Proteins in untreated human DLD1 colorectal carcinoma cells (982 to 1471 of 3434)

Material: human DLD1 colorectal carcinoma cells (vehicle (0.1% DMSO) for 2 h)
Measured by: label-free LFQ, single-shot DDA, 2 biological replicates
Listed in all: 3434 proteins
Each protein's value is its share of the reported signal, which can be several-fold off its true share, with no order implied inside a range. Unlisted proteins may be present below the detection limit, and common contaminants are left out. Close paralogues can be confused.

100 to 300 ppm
Gene	Name
ABCF2	ATP-binding cassette sub-family F member 2
ABHD10	Palmitoyl-protein thioesterase ABHD10, mitochondrial
ACADM	Medium-chain specific acyl-CoA dehydrogenase, mitochondrial
ACAT2	Acetyl-CoA acetyltransferase, cytosolic
ADI1	Acireductone dioxygenase
AFG3L2	Mitochondrial inner membrane m-AAA protease component AFG3L2
AHCYL1	S-adenosylhomocysteine hydrolase-like protein 1
AIMP2	Aminoacyl tRNA synthase complex-interacting multifunctional protein 2
ANP32E	Acidic leucine-rich nuclear phosphoprotein 32 family member E
AP1G1	AP-1 complex subunit gamma-1
AP2A1	AP-2 complex subunit alpha-1
AP2M1	AP-2 complex subunit mu
AP3B1	AP-3 complex subunit beta-1
ATP1B1	Sodium/potassium-transporting ATPase subunit beta-1
ATP6V1B2	V-type proton ATPase subunit B, brain isoform
BAG2	BAG family molecular chaperone regulator 2
BAG3	BAG family molecular chaperone regulator 3
BCAT2	Branched-chain-amino-acid aminotransferase, mitochondrial
BCCIP	BRCA2 and CDKN1A-interacting protein
BOP1	Ribosome biogenesis protein BOP1
CAPN2	Calpain-2 catalytic subunit
CCDC6	Coiled-coil domain-containing protein 6
CD2AP	CD2-associated protein
CD44	CD44 antigen
CD59	CD59 glycoprotein
CD81	CD81 antigen
CD9	CD9 antigen
CDC5L	Cell division cycle 5-like protein
CDH1	Cadherin-1
CDH17	Cadherin-17
CFL2	Cofilin-2
CHERP	Calcium homeostasis endoplasmic reticulum protein
CIAO1	Probable cytosolic iron-sulfur protein assembly protein CIAO1
CLNS1A	Methylosome subunit pICln
CLPP	ATP-dependent Clp protease proteolytic subunit, mitochondrial
CLTA	Clathrin light chain A
CMAS	N-acylneuraminate cytidylyltransferase
CNN3	Calponin-3
COPE	Coatomer subunit epsilon
COX5B	Cytochrome c oxidase subunit 5B, mitochondrial
CPNE1	Copine-1
CRAT	Carnitine O-acetyltransferase
CSNK2B	Casein kinase II subunit beta
CSTB	Cystatin-B
CSTF2	Cleavage stimulation factor subunit 2
CTSB	Cathepsin B
DBNL	Drebrin-like protein
DCTN1	Dynactin subunit 1
DDOST	Dolichyl-diphosphooligosaccharide--protein glycosyltransferase 48 kDa subunit
DDX23	Probable ATP-dependent RNA helicase DDX23
DDX27	Probable ATP-dependent RNA helicase DDX27
DDX47	Probable ATP-dependent RNA helicase DDX47
DECR1	2,4-dienoyl-CoA reductase [(3E)-enoyl-CoA-producing], mitochondrial
DLAT	Dihydrolipoyllysine-residue acetyltransferase component of pyruvate dehydrogenase complex, mitochondrial
DNAJB11	DnaJ homolog subfamily B member 11
DNAJC2	DnaJ homolog subfamily C member 2
DNAJC8	DnaJ homolog subfamily C member 8
DNM1L	Dynamin-1-like protein
DNPH1	5-hydroxymethyl-dUMP N-hydrolase
DPYSL3	Dihydropyrimidinase-related protein 3
DRG1	Developmentally-regulated GTP-binding protein 1
DTYMK	Thymidylate kinase
DYNC1LI1	Cytoplasmic dynein 1 light intermediate chain 1
DYNLL1	Dynein light chain 1, cytoplasmic
EBNA1BP2	Probable rRNA-processing protein EBP2
ECI1	Enoyl-CoA delta isomerase 1, mitochondrial
EHD1	EH domain-containing protein 1
EIF2AK2	Interferon-induced, double-stranded RNA-activated protein kinase
ENSA	Alpha-endosulfine
ESD	S-formylglutathione hydrolase
ETHE1	Persulfide dioxygenase ETHE1, mitochondrial
FAM136A	Protein FAM136A
FAM98B	Protein FAM98B
FTSJ3	pre-rRNA 2'-O-ribose RNA methyltransferase FTSJ3
GGH	Gamma-glutamyl hydrolase
GLS	Glutaminase kidney isoform, mitochondrial
GNAI2	Guanine nucleotide-binding protein G(i) subunit alpha-2
GNAI3	Guanine nucleotide-binding protein G(i) subunit alpha-3
GNPDA1	Glucosamine-6-phosphate deaminase 1
GRB2	Growth factor receptor-bound protein 2
GRN	Progranulin
GTPBP4	GTP-binding protein 4
HAT1	Histone acetyltransferase type B catalytic subunit
HCFC1	Host cell factor 1
HOOK1	Protein Hook homolog 1
IDH3B	Isocitrate dehydrogenase [NAD] subunit beta, mitochondrial
IFT25	Intraflagellar transport protein 25 homolog
INF2	Inverted formin-2
IPO9	Importin-9
ISG15	Ubiquitin-like protein ISG15
ITGA6	Integrin alpha-6
ITPA	Inosine triphosphate pyrophosphatase
LAD1	Ladinin-1
LARP1	La-related protein 1
LETM1	Mitochondrial proton/calcium exchanger protein
LRBA	Lipopolysaccharide-responsive and beige-like anchor protein
LYAR	Cell growth-regulating nucleolar protein
MARCKSL1	MARCKS-related protein
MBNL1	Muscleblind-like protein 1
MTAP	S-methyl-5'-thioadenosine phosphorylase
MTCH2	Mitochondrial carrier homolog 2
MTHFD1L	Monofunctional C1-tetrahydrofolate synthase, mitochondrial
MVP	Major vault protein
MYDGF	Myeloid-derived growth factor
NAA50	N-alpha-acetyltransferase 50
NDUFA8	NADH dehydrogenase [ubiquinone] 1 alpha subcomplex subunit 8
NDUFS1	NADH-ubiquinone oxidoreductase 75 kDa subunit, mitochondrial
NIBAN2	Protein Niban 2
NOP16	Nucleolar protein 16
NPC2	NPC intracellular cholesterol transporter 2
NUP50	Nuclear pore complex protein Nup50
NUP98	Nuclear pore complex protein Nup98-Nup96
OXCT1	Succinyl-CoA:3-ketoacid coenzyme A transferase 1, mitochondrial
PAFAH1B2	Platelet-activating factor acetylhydrolase IB subunit alpha2
PAPSS1	Bifunctional 3'-phosphoadenosine 5'-phosphosulfate synthase 1
PCK2	Phosphoenolpyruvate carboxykinase [GTP], mitochondrial
PCNP	PEST proteolytic signal-containing nuclear protein
PDAP1	28 kDa heat- and acid-stable phosphoprotein
PDCD6	Programmed cell death protein 6
PDHA1	Pyruvate dehydrogenase E1 component subunit alpha, somatic form, mitochondrial
PDXK	Pyridoxal kinase
PEPD	Xaa-Pro dipeptidase
PFDN1	Prefoldin subunit 1
PFDN2	Prefoldin subunit 2
PFDN5	Prefoldin subunit 5
PGLS	6-phosphogluconolactonase
PIN1	Peptidyl-prolyl cis-trans isomerase NIMA-interacting 1
PITPNB	Phosphatidylinositol transfer protein beta isoform
PLS1	Plastin-1
PMPCA	Mitochondrial-processing peptidase subunit alpha
PNN	Pinin
POLR2B	DNA-directed RNA polymerase II subunit RPB2
POR	NADPH--cytochrome P450 reductase
PPIL1	Peptidyl-prolyl cis-trans isomerase-like 1
PPP1CB	Serine/threonine-protein phosphatase PP1-beta catalytic subunit
PPP5C	Serine/threonine-protein phosphatase 5
PREP	Prolyl endopeptidase
PRPF4	U4/U6 small nuclear ribonucleoprotein Prp4
PRRC2C	Protein PRRC2C
PSIP1	PC4 and SFRS1-interacting protein
PTBP3	Polypyrimidine tract-binding protein 3
RAB5C	Ras-related protein Rab-5C
RAB6A	Ras-related protein Rab-6A
RBM47	RNA-binding protein 47
RFC2	Replication factor C subunit 2
RHOG	Rho-related GTP-binding protein RhoG
RNPS1	RNA-binding protein with serine-rich domain 1
ROCK2	Rho-associated protein kinase 2
RRP1B	Ribosomal RNA processing protein 1 homolog B
S100A13	Protein S100-A13
S100P	Protein S100-P
SAE1	SUMO-activating enzyme subunit 1
SEC16A	Protein transport protein Sec16A
SEC24C	Protein transport protein Sec24C
SF3B5	Splicing factor 3B subunit 5
SGTA	Small glutamine-rich tetratricopeptide repeat-containing protein alpha
SH3BGRL3	SH3 domain-binding glutamic acid-rich-like protein 3
SLC25A11	Mitochondrial 2-oxoglutarate/malate carrier protein
SLC7A5	Large neutral amino acids transporter small subunit 1
SMAP	Small acidic protein
SMARCC1	SWI/SNF complex subunit SMARCC1
SMC4	Structural maintenance of chromosomes protein 4
SMCHD1	Structural maintenance of chromosomes flexible hinge domain-containing protein 1
SMS	Spermine synthase
SMU1	WD40 repeat-containing protein SMU1
SNRPA	U1 small nuclear ribonucleoprotein A
SNX3	Sorting nexin-3
SON	Protein SON
SQOR	Sulfide:quinone oxidoreductase, mitochondrial
SRP14	Signal recognition particle 14 kDa protein
SRP68	Signal recognition particle subunit SRP68
SRSF11	Serine/arginine-rich splicing factor 11
SSBP1	Single-stranded DNA-binding protein, mitochondrial
ST14	Suppressor of tumorigenicity 14 protein
STOML2	Stomatin-like protein 2, mitochondrial
SUCLG2	Succinate--CoA ligase [GDP-forming] subunit beta, mitochondrial
SUPT6H	Transcription elongation factor SPT6
TBCB	Tubulin-folding cofactor B
TCEA1	Transcription elongation factor A protein 1
TCERG1	Transcription elongation regulator 1
TIMM44	Mitochondrial import inner membrane translocase subunit TIM44
TMX1	Thioredoxin-related transmembrane protein 1
TPD52L2	Tumor protein D54
TRMT10C	tRNA methyltransferase 10 homolog C
TST	Thiosulfate sulfurtransferase
TTC1	Tetratricopeptide repeat protein 1
TUBB3	Tubulin beta-3 chain
TUBB6	Tubulin beta-6 chain
UBA6	Ubiquitin-like modifier-activating enzyme 6
UBE2V1	Ubiquitin-conjugating enzyme E2 variant 1
UBQLN1	Ubiquilin-1
UCHL5	Ubiquitin carboxyl-terminal hydrolase isozyme L5
UGGT1	UDP-glucose:glycoprotein glucosyltransferase 1
UQCRB	Cytochrome b-c1 complex subunit 7
UQCRH	Cytochrome b-c1 complex subunit 6, mitochondrial
VASP	Vasodilator-stimulated phosphoprotein
VPS29	Vacuolar protein sorting-associated protein 29
VRK1	Serine/threonine-protein kinase VRK1
VTA1	Vacuolar protein sorting-associated protein VTA1 homolog
WDR43	WD repeat-containing protein 43
WDR77	Methylosome protein WDR77
YTHDF2	YTH domain-containing family protein 2
ZC3H15	Zinc finger CCCH domain-containing protein 15
ZFR	Zinc finger RNA-binding protein

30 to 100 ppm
Gene name	Name
ABHD11	sn-1-specific diacylglycerol lipase ABHD11
ACACA	Acetyl-CoA carboxylase 1
ACADSB	Short/branched chain specific acyl-CoA dehydrogenase, mitochondrial
ACBD3	Golgi resident protein GCP60
ACO1	Cytoplasmic aconitate hydratase
ACSL3	Fatty acid CoA ligase Acsl3
ACSS2	Acetyl-coenzyme A synthetase, cytoplasmic
ACTL6A	Actin-like protein 6A
ADD1	Alpha-adducin
AIP	AH receptor-interacting protein
AK3	GTP:AMP phosphotransferase AK3, mitochondrial
AKAP8	A-kinase anchor protein 8
AKR1A1	Aldo-keto reductase family 1 member A1
ALDH3A1	Aldehyde dehydrogenase, dimeric NADP-preferring
ALDH3A2	Aldehyde dehydrogenase family 3 member A2
AMACR	Alpha-methylacyl-CoA racemase
AP1M2	AP-1 complex subunit mu-2
APOBEC3B	DNA dC->dU-editing enzyme APOBEC-3B
ARFIP1	Arfaptin-1
ARHGAP1	Rho GTPase-activating protein 1
ARHGEF16	Rho guanine nucleotide exchange factor 16
ARID1A	AT-rich interactive domain-containing protein 1A
ATP2B1	Plasma membrane calcium-transporting ATPase 1
ATP5MG	ATP synthase F(0) complex subunit g, mitochondrial
ATP6V1E1/ATP6V1E2	V-type proton ATPase subunit E 1
BCAS2	Pre-mRNA-splicing factor SPF27
BCKDHA	2-oxoisovalerate dehydrogenase subunit alpha, mitochondrial
BIN1	Myc box-dependent-interacting protein 1
BLMH	Bleomycin hydrolase
BMS1	Ribosome biogenesis protein BMS1 homolog
BPNT1	3'(2'),5'-bisphosphate nucleotidase 1
BYSL	Bystin
CAB39	Calcium-binding protein 39
CBFB	Core-binding factor subunit beta
CCAR1	Cell division cycle and apoptosis regulator protein 1
CCDC124	Coiled-coil domain-containing protein 124
CCDC47	PAT complex subunit CCDC47
CDK11B/CDK11A	Cyclin-dependent kinase 11B
CELF1	CUGBP Elav-like family member 1
CHCHD2/CHCHD2P9	Coiled-coil-helix-coiled-coil-helix domain-containing protein 2
CHTOP	Chromatin target of PRMT1 protein
CLINT1	Clathrin interactor 1
CLPX	ATP-dependent clpX-like chaperone, mitochondrial
CLTB	Clathrin light chain B
CMPK1	UMP-CMP kinase
CNOT1	CCR4-NOT transcription complex subunit 1
COA7	Cytochrome c oxidase assembly factor 7
COASY	Bifunctional coenzyme A synthase
COPG2	Coatomer subunit gamma-2
COPS2	COP9 signalosome complex subunit 2
COPS3	COP9 signalosome complex subunit 3
COPS4	COP9 signalosome complex subunit 4
COPS6	COP9 signalosome complex subunit 6
COPZ1	Coatomer subunit zeta-1
CORO1A	Coronin-1A
COX17	Cytochrome c oxidase copper chaperone
COX6C	Cytochrome c oxidase subunit 6C
CPT2	Carnitine O-palmitoyltransferase 2, mitochondrial
CSNK2A2	Casein kinase II subunit alpha'
CSTF1	Cleavage stimulation factor subunit 1
CTBP2	C-terminal-binding protein 2
CUL1	Cullin-1
CYB5R3	NADH-cytochrome b5 reductase 3
CYCS	Cytochrome c
CYRIB	CYFIP-related Rac1 interactor B
DCPS	m7GpppX diphosphatase
DDX24	ATP-dependent RNA helicase DDX24
DDX49	Probable ATP-dependent RNA helicase DDX49
DDX54	ATP-dependent RNA helicase DDX54
DHX30	ATP-dependent RNA helicase DHX30
DNAJC9	DnaJ homolog subfamily C member 9
DNMT1	DNA (cytosine-5)-methyltransferase 1
DNPEP	Aspartyl aminopeptidase
ECHDC1	Ethylmalonyl-CoA decarboxylase
EDC4	Enhancer of mRNA-decapping protein 4
EDF1	Endothelial differentiation-related factor 1
EEF1E1	Eukaryotic translation elongation factor 1 epsilon-1
EIF2B1	Translation initiation factor eIF2B subunit alpha
EIF2B2	Translation initiation factor eIF2B subunit beta
EIF4A2	Eukaryotic initiation factor 4A-II
ELP1	Elongator complex protein 1
EMG1	Ribosomal RNA small subunit methyltransferase NEP1
ENAH	Protein enabled homolog
EPB41	Protein 4.1
ERO1A	ERO1-like protein alpha
FAM50A	Protein FAM50A
FAM83H	Protein FAM83H
FAM98A	Protein FAM98A
FDFT1	Squalene synthase
FECH	Ferrochelatase, mitochondrial
FHL2	Four and a half LIM domains protein 2
FKBP5	Peptidyl-prolyl cis-trans isomerase FKBP5
FLII	Protein flightless-1 homolog
GAR1	H/ACA ribonucleoprotein complex subunit 1
GCLC	Glutamate--cysteine ligase catalytic subunit
GCLM	Glutamate--cysteine ligase regulatory subunit
GET3	ATPase GET3
GFM1	Elongation factor G, mitochondrial
GMFB	Glia maturation factor beta
GORASP2	Golgi reassembly-stacking protein 2
GPS1	COP9 signalosome complex subunit 1
GRWD1	Glutamate-rich WD repeat-containing protein 1
GSTK1	Glutathione S-transferase kappa 1
GTF2F2	General transcription factor IIF subunit 2
GTF2I	General transcription factor II-I
HBS1L	HBS1-like protein
HEATR1	HEAT repeat-containing protein 1
HELLS	Lymphoid-specific helicase
HEXIM1	Protein HEXIM1
HLA-A	HLA class I histocompatibility antigen, A alpha chain
HMBS	Porphobilinogen deaminase
HMGN1	Non-histone chromosomal protein HMG-14
HNRNPLL	Heterogeneous nuclear ribonucleoprotein L-like
HP1BP3	Heterochromatin protein 1-binding protein 3
HSPBP1	Hsp70-binding protein 1
IDI1	Isopentenyl-diphosphate Delta-isomerase 1
IGF2BP2	Insulin-like growth factor 2 mRNA-binding protein 2
ILKAP	Integrin-linked kinase-associated serine/threonine phosphatase 2C
IPO4	Importin-4
IRF2BP2	Interferon regulatory factor 2-binding protein 2
KDM1A	Lysine-specific histone demethylase 1A
KPNA1	Importin subunit alpha-5
LIMS1	LIM and senescent cell antigen-like-containing domain protein 1
LIN7C/LIN7A	Protein lin-7 homolog C
LLGL2	LLGL scribble cell polarity complex component 2
LSM3	U6 snRNA-associated Sm-like protein LSm3
LSM4	U6 snRNA-associated Sm-like protein LSm4
LSM6	U6 snRNA-associated Sm-like protein LSm6
LUC7L3	Luc7-like protein 3
LYPLA1	Acyl-protein thioesterase 1
MACF1	Microtubule-actin cross-linking factor 1, isoforms 1/2/3/4/5
MAP2K2	Dual specificity mitogen-activated protein kinase kinase 2
MAT2B	Methionine adenosyltransferase 2 subunit beta
MCMBP	Mini-chromosome maintenance complex-binding protein
MEMO1	Protein MEMO1
MIS12	Protein MIS12 homolog
MOV10	Helicase MOV-10
MPHOSPH10	U3 small nucleolar ribonucleoprotein protein MPP10
MRPL13	Large ribosomal subunit protein uL13m
MRPL15	Large ribosomal subunit protein uL15m
MRPL3	Large ribosomal subunit protein uL3m
MRPL37	Large ribosomal subunit protein mL37
MRPS22	Small ribosomal subunit protein mS22
MRPS7	Small ribosomal subunit protein uS7m
MYCBP	c-Myc-binding protein
MYG1	MYG1 exonuclease
MYH10	Myosin-10
MYH14	Myosin-14
NAE1	NEDD8-activating enzyme E1 regulatory subunit
NAPRT	Nicotinate phosphoribosyltransferase
NAXE	NAD(P)H-hydrate epimerase
NCKAP1	Nck-associated protein 1
NHP2	H/ACA ribonucleoprotein complex subunit 2
NIFK	MKI67 FHA domain-interacting nucleolar phosphoprotein
NIPSNAP2	Protein NipSnap homolog 2
NIT2	Omega-amidase NIT2
NMD3	60S ribosomal export protein NMD3
NMT1	Glycylpeptide N-tetradecanoyltransferase 1
NPLOC4	Nuclear protein localization protein 4 homolog
NTMT1	N-terminal Xaa-Pro-Lys N-methyltransferase 1
NUP133	Nuclear pore complex protein Nup133
NUP205	Nuclear pore complex protein Nup205
NUP62	Nuclear pore glycoprotein p62
OGDH	2-oxoglutarate dehydrogenase complex component E1
OPA1	Dynamin-like GTPase OPA1, mitochondrial
PBK	Lymphokine-activated killer T-cell-originated protein kinase
PCYOX1	Prenylcysteine oxidase 1
PDCD11	Protein RRP5 homolog
PDE12	2',5'-phosphodiesterase 12
PDS5A	Sister chromatid cohesion protein PDS5 homolog A
PDXDC1	Pyridoxal-dependent decarboxylase domain-containing protein 1
PELP1	Proline-, glutamic acid- and leucine-rich protein 1
PFDN6	Prefoldin subunit 6
PFN2	Profilin-2
PGP	Glycerol-3-phosphate phosphatase
PHF6	PHD finger protein 6
PHPT1	14 kDa phosphohistidine phosphatase
PLAA	Phospholipase A-2-activating protein
PLRG1	Pleiotropic regulator 1
PNPO	Pyridoxine-5'-phosphate oxidase
POLR1C	DNA-directed RNA polymerases I and III subunit RPAC1
POLR2A	DNA-directed RNA polymerase II subunit RPB1
POLR2H	DNA-directed RNA polymerases I, II, and III subunit RPABC3
PPIH	Peptidyl-prolyl cis-trans isomerase H
PPP1CC	Serine/threonine-protein phosphatase PP1-gamma catalytic subunit
PPP1R12A	Protein phosphatase 1 regulatory subunit 12A
PPP1R14B	Protein phosphatase 1 regulatory subunit 14B
PPP2R1B	Serine/threonine-protein phosphatase 2A 65 kDa regulatory subunit A beta isoform
PPP4R2	Serine/threonine-protein phosphatase 4 regulatory subunit 2
PPP6R3	Serine/threonine-protein phosphatase 6 regulatory subunit 3
PPT1	Palmitoyl-protein thioesterase 1
PQBP1	Polyglutamine-binding protein 1
PRPF40A	Pre-mRNA-processing factor 40 homolog A
PSMD10	26S proteasome non-ATPase regulatory subunit 10
PSMD9	26S proteasome non-ATPase regulatory subunit 9
PSMG2	Proteasome assembly chaperone 2
PSPH	Phosphoserine phosphatase
PTPN11	Tyrosine-protein phosphatase non-receptor type 11
PUM3	Pumilio homolog 3
PUS7	Pseudouridylate synthase 7 homolog
PYCR3	Pyrroline-5-carboxylate reductase 3
PYM1	Partner of Y14 and mago
RANBP3	Ran-binding protein 3
RAP1GDS1	Rap1 GTPase-GDP dissociation stimulator 1
RBM17	Splicing factor 45
RBM22	Pre-mRNA-splicing factor RBM22
RCN2	Reticulocalbin-2
RDX	Radixin
RFC4	Replication factor C subunit 4
RFC5	Replication factor C subunit 5
RIF1	Telomere-associated protein RIF1
RMDN3	Regulator of microtubule dynamics protein 3
RNF40	E3 ubiquitin-protein ligase BRE1B
RPAP3	RNA polymerase II-associated protein 3
RRS1	Ribosome biogenesis regulatory protein homolog
RTF2	Replication termination factor 2
SAMHD1	Deoxynucleoside triphosphate triphosphohydrolase SAMHD1
SAR1A	Small COPII coat GTPase SAR1A
SART1	U4/U6.U5 tri-snRNP-associated protein 1
SBDS	Ribosome maturation protein SBDS
SCRN1	Secernin-1
SDCBP	Syntenin-1
SDF2L1	Stromal cell-derived factor 2-like protein 1
SEC13	Protein SEC13 homolog
SEC22B	Vesicle-trafficking protein SEC22b
SEC23A	Protein transport protein Sec23A
SERPINB6	Serpin B6
SF3A2	Splicing factor 3A subunit 2
SF3B4	Splicing factor 3B subunit 4
SF3B6	Splicing factor 3B subunit 6
SH3GL1	Endophilin-A2
SLC25A13	Electrogenic aspartate/glutamate antiporter SLC25A13, mitochondrial
SLC25A22	Mitochondrial glutamate carrier 1
SLC2A1	Solute carrier family 2, facilitated glucose transporter member 1
SNAP29	Synaptosomal-associated protein 29
SNX5	Sorting nexin-5
SPAG9	C-Jun-amino-terminal kinase-interacting protein 4
SRRM1	Serine/arginine repetitive matrix protein 1
SSR4	Translocon-associated protein subunit delta
STAT3	Signal transducer and activator of transcription 3
STK26	Serine/threonine-protein kinase 26
SUCLA2	Succinate--CoA ligase [ADP-forming] subunit beta, mitochondrial
SUCLG1	Succinate--CoA ligase [ADP/GDP-forming] subunit alpha, mitochondrial
SUPT5H	Transcription elongation factor SPT5
SYAP1	Synapse-associated protein 1
SYNGR2	Synaptogyrin-2
TAX1BP1	Tax1-binding protein 1
TBRG4	FAST kinase domain-containing protein 4
TFAM	Transcription factor A, mitochondrial
THUMPD1	THUMP domain-containing protein 1
TIAL1	Nucleolysin TIAR
TK1	Thymidine kinase, cytosolic
TM9SF2	Transmembrane 9 superfamily member 2
TMED10	Transmembrane emp24 domain-containing protein 10
TMED9	Transmembrane emp24 domain-containing protein 9
TNKS1BP1	182 kDa tankyrase-1-binding protein
TOP2A	DNA topoisomerase 2-alpha
TRIP13	Pachytene checkpoint protein 2 homolog
TRIP6	Thyroid receptor-interacting protein 6
TRMT6	tRNA (adenine(58)-N(1))-methyltransferase non-catalytic subunit TRM6
TSFM	Elongation factor Ts, mitochondrial
TSNAX	Translin-associated protein X
TSR1	Pre-rRNA-processing protein TSR1 homolog
TTN	Titin
UBA2	SUMO-activating enzyme subunit 2
UBAP2	Ubiquitin-associated protein 2
UBTF	Nucleolar transcription factor 1
UFC1	Ubiquitin-fold modifier-conjugating enzyme 1
UFD1	Ubiquitin recognition factor in ER-associated degradation protein 1
UMPS	Uridine 5'-monophosphate synthase
UNC45A	Protein unc-45 homolog A
UQCR10	Cytochrome b-c1 complex subunit 9
UQCRFS1/UQCRFS1P1	Cytochrome b-c1 complex subunit Rieske, mitochondrial
USP10	Ubiquitin carboxyl-terminal hydrolase 10
USP9X	Ubiquitin carboxyl-terminal hydrolase 9X
VAPA	Vesicle-associated membrane protein-associated protein A
VBP1	Prefoldin subunit 3
VPS26A	Vacuolar protein sorting-associated protein 26A
VPS4B	Vacuolar protein sorting-associated protein 4B
WBP11	WW domain-binding protein 11
WDR36	WD repeat-containing protein 36
WDR5	WD repeat-containing protein 5
XPO5	Exportin-5
XPO7	Exportin-7
ZC3H14	Zinc finger CCCH domain-containing protein 14
ZC3HAV1	Zinc finger CCCH-type antiviral protein 1